Title: Staphylococcus aureus SAOUHSC_01895 – LYZ2 domain-containing protein [Q2FXF4]

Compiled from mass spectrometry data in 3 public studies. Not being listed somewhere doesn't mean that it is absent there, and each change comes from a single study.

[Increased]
stp deletion vs wild type [Staphylococcus aureus cultures exposed to acidic DMEM]: 1.7x (n=4)
TiO2 nanotube surface vs plain 3D-printed titanium surface [Staphylococcus aureus NCTC 8325 bacteria adhered to 3D-printed Ti-6Al-4V ELI surfaces for 8 h]: 1.5x (n=3)

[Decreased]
sorafenib-resistant isolate (2nd) vs wild type [Staphylococcus aureus NCTC 8325 cells grown in B medium]: 1.8x (n=4)
sorafenib-resistant isolate (3rd) vs wild type [Staphylococcus aureus NCTC 8325 cells grown in B medium]: 1.7x (n=4)